## U3 small nucleolar ribonucleoprotein protein IMP3 (IMP3), Homo sapiens [Q9NV31] (entries 1 to 298 of 596)

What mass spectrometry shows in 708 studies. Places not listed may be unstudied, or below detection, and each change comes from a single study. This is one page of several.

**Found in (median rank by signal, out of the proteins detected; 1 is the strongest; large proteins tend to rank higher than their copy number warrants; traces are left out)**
• jejunal enteroids: rank 440 of 6700 (1 study)
• HSC-6 cells: rank 640 of 3200 (1 study)
• PSN1 cells: rank 1100 of 8900 (1 study)
• OV231 cells: rank 1100 of 7200 (1 study)
• MEG-01 cells: rank 1100 of 7300 (2 studies, 1100 to 1200)
• BE(2)-C cells: rank 1000 of 5400 (2 studies, 300 to 1800)
• iPSC-derived endothelial cells: rank 1200 of 6700 (1 study)
• trophectoderm-like cells: rank 1300 of 8600 (1 study)
• pluripotent stem cells: rank 1100 of 5600 (1 study)
• MD55A3 cells: rank 1300 of 7700 (1 study)
• jejunal mucosa: rank 1300 of 6400 (1 study)
• HMy2.C1R cells: rank 1400 of 7700 (1 study)
• colorectal tumor: rank 1500 of 8000 (2 studies, 650 to 2300)
• QBI-293 cells: rank 1400 of 7000 (1 study)
• CHP-212 cells: rank 750 of 1900 (1 study)
• blastocyst: rank 1300 of 5800 (1 study)
• HMC3 cells: rank 1600 of 8100 (2 studies, 1500 to 1600)
• U-87 MG cells: rank 1500 of 7400 (3 studies, 1400 to 3300)
• MO3.13 cells: rank 740 of 1700 (1 study)
• PEO1 cells: rank 1400 of 6300 (1 study)
• CD4+ T cells: rank 1600 of 7700 (2 studies, 380 to 2800)
• RCC4 cells: rank 1500 of 6300 (1 study)
• CD8+ CAR-T cells: rank 1500 of 6400 (1 study)
• SCC-25 cells: rank 1100 of 3300 (1 study)
• OVCAR-3 cells: rank 1800 of 8700 (2 studies, 1600 to 1900)
• A375R cells: rank 1400 of 5600 (1 study)
• OE33 cells: rank 1400 of 5500 (1 study)
• LP-1 cells: rank 1800 of 8100 (1 study)
• pancreatic cancer cells: rank 1600 of 6300 (3 studies, 860 to 2200)
• SK-N-BE(2)-C cells: rank 1400 of 4700 (1 study)
• EA.hy926 cells: rank 1800 of 7900 (2 studies, 1500 to 2100)
• KYSE-270 cells: rank 1800 of 8300 (1 study)
• HEK293 Flp-In cells: rank 1900 of 8400 (1 study)
• H441 cells: rank 1800 of 7600 (3 studies, 1700 to 3000)
• mobilized peripheral blood CD34+ cells: rank 1900 of 8300 (1 study)
• iPSC-derived cardiac cells: rank 1700 of 6800 (1 study)
• induced pluripotent stem cells: rank 1800 of 7700 (15 studies, middle half 1400 to 2100)
• prostate cancer cells: rank 1800 of 7100 (3 studies, 820 to 2300)
• A2780 cells: rank 1800 of 7300 (3 studies, 1700 to 2400)
• AML blasts: rank 1600 of 5800 (2 studies, 560 to 2700)
• KM12 cells: rank 1600 of 5500 (2 studies, 680 to 2600)
• T24 cells: rank 1700 of 5700 (3 studies, 1200 to 3600)
• cultured cancer cells: rank 2000 of 8300 (1 study)
• fibroblasts (Homo sapiens with Human betaherpesvirus 5): rank 1900 of 6900 (1 study)
• iPSC-derived cardiomyocyte differentiation culture: rank 1500 of 4400 (1 study)
• Flp-In 293 cells: rank 2000 of 7700 (1 study)
• LUHMES cells: rank 1600 of 4700 (2 studies, 770 to 2300)
• ChiPS4 cells: rank 1400 of 3900 (1 study)
• LM3 cells: rank 1700 of 5300 (1 study)
• RD cells: rank 2000 of 7700 (2 studies, 1400 to 2700)
• OPM-2 cells: rank 2100 of 8100 (1 study)
• HT-29 cells: rank 2000 of 7100 (6 studies, 1400 to 4300)
• T-REx-293 cells: rank 2000 of 7100 (2 studies, 1200 to 2700)
• MelJuSo cells: rank 1700 of 5000 (2 studies, 1600 to 1700)
• leukemic stem/progenitor cells: rank 2100 of 7800 (1 study)
• OV81.2 cells: rank 2000 of 7200 (1 study)
• HAP1 cells: rank 2000 of 7100 (11 studies, middle half 1700 to 3000)
• N/TERT-1 keratinocytes: rank 2000 of 6900 (1 study)
• VL-17A cells: rank 1800 of 6100 (1 study)
• iPSC-derived neurons: rank 2100 of 7500 (4 studies, 1500 to 4100)
• NCI-H23 cells: rank 1800 of 5400 (2 studies, 670 to 2900)
• ES-2 cells: rank 1700 of 4800 (1 study)
• MCF10A cells: rank 2000 of 6800 (6 studies, 1600 to 4600)
• IGROV1 cells: rank 1700 of 5200 (1 study)
• colon cancer cells: rank 1900 of 6100 (1 study)
• K562 cells: rank 1900 of 6100 (17 studies, middle half 1600 to 2400)
• A375 cells: rank 1900 of 6000 (12 studies, middle half 1600 to 2600)
• HEK293 cells: rank 2100 of 6900 (35 studies, middle half 1700 to 2700)
• HK-2 cells: rank 1700 of 4600 (2 studies, 1500 to 1900)
• cancer cell lines: rank 2100 of 6900 (2 studies, 1400 to 2700)
• HepG2 cells: rank 2000 of 6700 (17 studies, middle half 1700 to 2400)
• colorectal adenoma: rank 1800 of 5200 (2 studies, 1700 to 2000)
• SU.86.86 cells: rank 2300 of 7900 (1 study)
• proximal tubular epithelial cells: rank 2100 of 6400 (1 study)
• MIA PaCa-2 cells: rank 2000 of 6100 (8 studies, middle half 1400 to 2400)
• Ramos cells: rank 1700 of 4200 (3 studies, 1500 to 2300)
• A549 cells (Homo sapiens with Human adenovirus C serotype 5): rank 2000 of 5600 (1 study)
• hESC-derived organoids: rank 2200 of 7200 (1 study)
• 293T cells (Homo sapiens with Severe acute respiratory syndrome coronavirus 2): rank 2300 of 7600 (1 study)
• LPS141 cells: rank 2200 of 6600 (1 study)
• A549-ACE2 cells (Homo sapiens with Severe acute respiratory syndrome coronavirus 2): rank 2000 of 5200 (1 study)
• Huh7 cells (Homo sapiens with Severe acute respiratory syndrome coronavirus 2): rank 2100 of 5900 (2 studies, 2000 to 2200)
• patient-derived tumoroids: rank 2200 of 6600 (1 study)
• CuFi-5 cells: rank 1700 of 3700 (1 study)
• breast cell lines: rank 1300 of 2300 (1 study)
• 143B cells: rank 1900 of 4500 (1 study)
• 1321N1 cells: rank 2900 of 11000 (1 study)
• fibroblasts: rank 2300 of 6800 (5 studies, 1100 to 4500)
• aortic smooth muscle cells: rank 2000 of 5300 (1 study)
• RH36 cells: rank 1800 of 4300 (1 study)
• EGI-1 cells: rank 2100 of 5800 (1 study)
• A549-ACE2 cells: rank 2000 of 5100 (1 study)
• MOLM-13 cells: rank 2400 of 7600 (2 studies, 1500 to 3400)
• cholangiocytes: rank 2400 of 7500 (1 study)
• HT-1080 cells: rank 2300 of 6600 (4 studies, 1700 to 2600)
• SK-MEL-28 cells: rank 2400 of 7000 (2 studies, 1300 to 3400)
• neural progenitor cells: rank 2400 of 7300 (3 studies, 2400 to 4100)
• HaCaT cells: rank 2400 of 7500 (4 studies, 860 to 4400)
• SF188 cells: rank 1500 of 2800 (1 study)
• 293T cells: rank 2100 of 5400 (2 studies, 1800 to 2300)
• SupT1 cells: rank 1400 of 2300 (1 study)
• ABC-1 cells: rank 1700 of 3300 (1 study)
• BLM cells: rank 2500 of 7700 (1 study)
• A549 cells (Homo sapiens with Influenza A virus): rank 2400 of 7100 (4 studies, 1800 to 4200)
• SK-MEL-2 cells: rank 2400 of 6600 (1 study)
• HEK293T cells: rank 2200 of 5600 (32 studies, middle half 1500 to 2600)
• HCT116 cells: rank 2200 of 5700 (28 studies, middle half 2000 to 2700)
• Calu-3 cells: rank 2500 of 7400 (2 studies, 1600 to 3500)
• lung adenocarcinoma cells: rank 2500 of 7100 (2 studies, 1500 to 3500)
• cancer-associated fibroblasts: rank 2400 of 6700 (2 studies, 2200 to 2600)
• HD-MB03 cells: rank 1900 of 4300 (2 studies, 1900 to 2000)
• keratinocytes: rank 2100 of 4900 (1 study)
• NCI-H929 cells: rank 2700 of 8500 (1 study)
• H1792 cells: rank 1600 of 2900 (1 study)
• SW620 cells: rank 2400 of 6700 (4 studies, 1700 to 2900)
• liver metastasis: rank 2500 of 7000 (1 study)
• Kasumi-1 cells: rank 2100 of 5200 (2 studies, 1600 to 2700)
• SK-MEL-147 cells: rank 2600 of 8000 (1 study)
• NIH:OVCAR-3 cells: rank 2100 of 4900 (1 study)
• RERF-LC-KJ cells: rank 1700 of 3300 (1 study)
• MV4-11 cells: rank 2400 of 6700 (5 studies, 1900 to 3600)
• granulosa cells: rank 2300 of 5700 (1 study)
• imBMEP-A cells: rank 1800 of 3500 (1 study)
• U2OS cells: rank 2200 of 5400 (15 studies, middle half 1900 to 2600)
• CD4+ CAR-T cells: rank 2100 of 5100 (1 study)
• Huh7 cells: rank 2600 of 7400 (9 studies, middle half 2100 to 3100)
• HUVEC: rank 2600 of 7500 (4 studies, 1300 to 3600)
• Jurkat cells: rank 2400 of 6500 (14 studies, middle half 2100 to 3300)
• pancreatic stellate cells: rank 2000 of 4200 (1 study)
• NCI-H1975 cells: rank 2700 of 7900 (1 study)
• HPNE cells: rank 2100 of 4900 (1 study)
• SW480 cells: rank 2500 of 6900 (7 studies, 1400 to 4100)
• DLD-1 cells: rank 2100 of 4600 (7 studies, 1100 to 2900)
• hematopoietic stem cells: rank 1800 of 3500 (1 study)
• SK-HEP-1 cells: rank 1800 of 3600 (1 study)
• RKO cells: rank 2300 of 5900 (7 studies, 1800 to 4200)
• urothelial tumoroids: rank 1900 of 3800 (1 study)
• LS180 cells: rank 3200 of 11000 (1 study)
• SUM159PT cells: rank 2400 of 6000 (4 studies, 1600 to 3100)
• kidney organoids: rank 2000 of 4200 (1 study)
• acute myeloid leukemia cells: rank 2000 of 4300 (1 study)
• HFF-1 cells: rank 2200 of 5400 (3 studies, 1900 to 3000)
• prostate tumor orthograft (Homo sapiens with Mus musculus): rank 1700 of 3100 (1 study)
• embryonic stem cells: rank 2600 of 7100 (6 studies, 1200 to 3800)
• A549 cells (Homo sapiens with Severe acute respiratory syndrome coronavirus 2): rank 1900 of 3700 (2 studies, 1800 to 1900)
• NCI-H2030 cells: rank 2300 of 5600 (2 studies, 2200 to 2500)
• NCI-H660 cells: rank 3000 of 9500 (1 study)
• iPSC-derived midbrain progenitor cells: rank 2500 of 6700 (1 study)
• stem cell-derived cerebral organoids: rank 2300 of 5600 (1 study)
• LNCaP AI cells: rank 2500 of 6700 (1 study)
• urothelial tumor cells: rank 1900 of 3700 (1 study)
• iPSC-derived astrocytes: rank 2600 of 6800 (2 studies, 1300 to 3800)
• OVSAHO cells: rank 2200 of 5000 (1 study)
• JHOC-5 cells: rank 2600 of 6900 (2 studies, 2400 to 2800)
• Hs 578T cells: rank 2400 of 5800 (1 study)
• T47D cells: rank 2400 of 5900 (1 study)
• D283 Med cells: rank 3100 of 9600 (1 study)
• medulloblastoma: rank 2900 of 8200 (1 study)
• SW480 and SW620 cells: rank 1900 of 3700 (1 study)
• A431 cells: rank 2800 of 7900 (3 studies, 2100 to 2900)
• tumor pericytes: rank 2400 of 5600 (1 study)
• skin fibroblasts: rank 2400 of 5700 (3 studies, 2100 to 5600)
• medulloblastoma tumor: rank 2900 of 8300 (1 study)
• HBLAK cells: rank 1600 of 2400 (1 study)
• RC-K8 cells: rank 2900 of 7800 (1 study)
• AC16 cells: rank 2600 of 6500 (2 studies, 1700 to 3500)
• SNU-387 cells: rank 2600 of 6300 (2 studies, 2000 to 3100)
• PC-3 cells: rank 2600 of 6600 (8 studies, middle half 2500 to 2900)
• CHLA-266 cells: rank 1700 of 2700 (1 study)
• Panc-1 cells: rank 2600 of 6600 (5 studies, 2100 to 3500)
• MFM223 and MDA-MB-231 cells: rank 2700 of 6900 (1 study)
• MCF-7 cells: rank 2600 of 6400 (17 studies, middle half 1900 to 3100)
• A549 cells: rank 2600 of 6300 (22 studies, middle half 2200 to 3100)
• Huh-7 Lunet cells: rank 1700 of 2700 (1 study)
• HCT-15 cells: rank 2400 of 5400 (1 study)
• DU145 cells: rank 2600 of 6200 (2 studies, 1900 to 3300)
• RPMI-8226 cells: rank 2600 of 6200 (2 studies, 2200 to 3000)
• CaOV3 cells: rank 2400 of 5000 (1 study)
• SH-SY5Y cells: rank 2900 of 7500 (12 studies, middle half 2600 to 3200)
• SCaBER cells: rank 2400 of 5400 (1 study)
• OMM2.3 cells: rank 1900 of 3300 (1 study)
• KCNR cells: rank 3100 of 8700 (1 study)
• peripheral blood AML blasts: rank 2500 of 5500 (1 study)
• skin: rank 2300 of 4700 (1 study)
• AMO-1 cells: rank 2400 of 5300 (1 study)
• naive pluripotent stem cells: rank 2200 of 4300 (1 study)
• lung: rank 3200 of 8800 (3 studies, 2800 to 6600)
• LNCaP cells: rank 2700 of 6400 (4 studies, 1900 to 3500)
• H1299 cells: rank 2600 of 5900 (2 studies, 2400 to 2800)
• JJN-3 cells: rank 3100 of 8400 (1 study)
• epithelial cells: rank 1800 of 2900 (1 study)
• TIG-3 cells: rank 2800 of 6700 (1 study)
• NCI-H1650 cells: rank 2000 of 3300 (1 study)
• GP2d cells: rank 2700 of 6200 (1 study)
• endometrium: rank 2200 of 4000 (1 study)
• NB1 cells: rank 3200 of 8300 (2 studies, 2000 to 4300)
• DAOY cells: rank 2900 of 7000 (1 study)
• PLB-985 cells: rank 2700 of 5900 (1 study)
• iPS cells: rank 2200 of 3800 (4 studies, 1600 to 2800)
• colon organoids: rank 3000 of 7500 (1 study)
• UM-UC-3 cells: rank 2200 of 4100 (2 studies, 2100 to 2400)
• JeKo-1 cells: rank 2600 of 5500 (1 study)
• cervical squamous cell carcinoma cells: rank 2800 of 6300 (1 study)
• HepAD38 cells: rank 2300 of 4400 (1 study)
• SK-N-BE(2) cells (Homo sapiens with Human alphaherpesvirus 3): rank 2600 of 5600 (1 study)
• VCaP cells: rank 3000 of 7100 (1 study)
• gastric cancer cell lines: rank 3100 of 7500 (1 study)
• T cells: rank 2200 of 4000 (3 studies, 2000 to 3700)
• KM12SM cells: rank 2900 of 6700 (1 study)
• HEL92.1.7 cells: rank 2700 of 5800 (1 study)
• KM12C cells: rank 2900 of 6800 (1 study)
• SW1463 cells: rank 3300 of 8600 (1 study)
• neural stem cells: rank 3300 of 8400 (2 studies, 2500 to 4100)
• MDA-MB-231 cells: rank 2700 of 5500 (18 studies, middle half 2300 to 3800)
• urothelial cells: rank 3100 of 7500 (1 study)
• MM.1S cells: rank 2900 of 6400 (6 studies, 1400 to 3800)
• peripheral blood leukemia cells: rank 2700 of 5600 (3 studies, 2400 to 3100)
• jejunal enterocytes: rank 2900 of 6200 (1 study)
• NLF cells: rank 2200 of 3600 (1 study)
• SIG-M5 cells: rank 2800 of 5800 (1 study)
• Burkitt lymphoma tumor: rank 2600 of 4900 (1 study)
• CD34+ bone marrow cells: rank 2400 of 4100 (1 study)
• dermal microvascular endothelial cells: rank 3000 of 6700 (2 studies, 2400 to 3600)
• OMM2.5 cells: rank 2100 of 3400 (1 study)
• hTERT RPE-1 cells: rank 3100 of 7100 (3 studies, 2100 to 4800)
• EBC-1 cells: rank 3100 of 7100 (1 study)
• HEL cells: rank 2700 of 5500 (1 study)
• H460 cells: rank 2000 of 3000 (1 study)
• SD-1 cells: rank 2800 of 5700 (1 study)
• rectal cancer: rank 2400 of 4000 (1 study)
• SeAx cells: rank 2200 of 3500 (1 study)
• Ewing sarcoma xenograft tumors (Homo sapiens with Mus musculus): rank 2800 of 5600 (1 study)
• brain endothelial cells: rank 3400 of 8500 (1 study)
• lung tumor: rank 3000 of 6600 (2 studies, 2600 to 3500)
• umbilical vein endothelial cells: rank 2900 of 5900 (3 studies, 2800 to 3100)
• HL-60 cells: rank 2800 of 5700 (3 studies, 1000 to 3000)
• Huh7 cells (Homo sapiens with SARS coronavirus): rank 3000 of 6500 (1 study)
• HFF-1 cells (Homo sapiens with Human betaherpesvirus 5): rank 2700 of 5100 (1 study)
• brain: rank 3000 of 6300 (1 study)
• brain microvascular endothelial cells: rank 2600 of 4700 (4 studies, 2500 to 2800)
• organotypic epidermis: rank 3100 of 6700 (1 study)
• WM239A cells: rank 3200 of 7200 (1 study)
• MAST109 cells: rank 3500 of 8700 (1 study)
• naive T cells: rank 2800 of 5400 (1 study)
• NB4 cells: rank 2700 of 4900 (2 studies, 2300 to 3000)
• 22Rv1 cells: rank 2800 of 5200 (7 studies, 720 to 3700)
• kidney endothelial cells: rank 3500 of 8500 (1 study)
• urothelial cells (Homo sapiens with BK polyomavirus): rank 3300 of 7500 (1 study)
• C3A cells: rank 2300 of 3400 (1 study)
• Caco-2 cells (Homo sapiens with Severe acute respiratory syndrome coronavirus 2): rank 3000 of 6100 (2 studies, 2000 to 4100)
• iPSC-derived podocytes: rank 2300 of 3400 (1 study)
• iPSC-derived cardiomyocytes: rank 3100 of 6400 (4 studies, 2200 to 4400)
• P12-ICHIKAWA cells: rank 2200 of 3300 (1 study)
• OCI-AML2 cells: rank 2800 of 5200 (2 studies, 2000 to 3700)
• H4 cells: rank 2800 of 5100 (1 study)
• astrocytes (Homo sapiens with Human immunodeficiency virus 1 with Severe acute respiratory syndrome coronavirus 2): rank 2900 of 5600 (1 study)
• TEX cells: rank 3200 of 6800 (1 study)
• MOLT-4 cells: rank 3100 of 6100 (1 study)
• skin tumor: rank 3200 of 6500 (1 study)
• MOLT-16 cells: rank 2300 of 3400 (1 study)
• OKF6/TERT1 cells: rank 2500 of 4100 (1 study)
• U937 cells: rank 3000 of 5800 (5 studies, 2100 to 3600)
• LS174T cells: rank 2700 of 4700 (2 studies, 2300 to 3200)
• SaOS-2 cells: rank 2900 of 5400 (2 studies, 1400 to 4400)
• pancreatic duct-like organoids: rank 2800 of 5000 (2 studies, 1800 to 3800)
• lung endothelial cells: rank 3700 of 8500 (1 study)
• Mast97 cells: rank 3800 of 8700 (1 study)
• KG-1a cells: rank 3100 of 6000 (1 study)
• enteroids: rank 3200 of 6300 (1 study)
• intracellular in epithelial cells (Pseudomonas aeruginosa with Homo sapiens): rank 2600 of 4200 (1 study)
• AGS cells: rank 2900 of 5300 (3 studies, 2900 to 3300)
• KG-1 cells: rank 3100 of 6000 (1 study)
• skin organoid epidermis: rank 3400 of 7100 (1 study)
• MDA-MB-468 cells: rank 3300 of 6700 (3 studies, 1800 to 4700)
• IMR-90 cells: rank 3500 of 7500 (1 study)
• double-positive cells: rank 3100 of 5800 (1 study)
• neurons: rank 3100 of 5800 (1 study)
• OECM-1 cells: rank 3300 of 6700 (1 study)
• aortic endothelial cells: rank 3800 of 8600 (1 study)
• Huh7 cells (Homo sapiens with MERS coronavirus): rank 3400 of 6900 (1 study)
• iPSC-derived macrophages: rank 3500 of 7200 (2 studies, 3300 to 3600)
• CHME3 cells: rank 2500 of 3800 (1 study)
• HUVEC-CS cells: rank 3200 of 5900 (1 study)
• SEM cells: rank 3700 of 8100 (1 study)
• SK-N-SH cells (Homo sapiens with Severe acute respiratory syndrome coronavirus 2): rank 2800 of 4600 (1 study)
• OCI-AML5 cells: rank 3200 of 5900 (1 study)
• THP-1 cells: rank 3100 of 5600 (12 studies, middle half 2500 to 3600)
• epidermis of skin equivalent: rank 2500 of 3700 (1 study)
• CCRF-CEM cells: rank 2500 of 3600 (1 study)
• NBL-S cells: rank 2600 of 3900 (1 study)
• Panc 10.05 cells: rank 3100 of 5500 (1 study)
• AML cells: rank 3200 of 6000 (3 studies, 2900 to 3500)
• Ewing sarcoma cells: rank 3500 of 7300 (1 study)
• ME-1 cells: rank 3200 of 5800 (1 study)
• astrocytes (Homo sapiens with Severe acute respiratory syndrome coronavirus 2): rank 3100 of 5600 (1 study)
• coronary artery endothelial cells: rank 2900 of 4800 (2 studies, 2500 to 3200)
• HPAF-II cells: rank 2900 of 4900 (1 study)
• SK-N-BE(2) cells: rank 3400 of 6600 (2 studies, 2500 to 4200)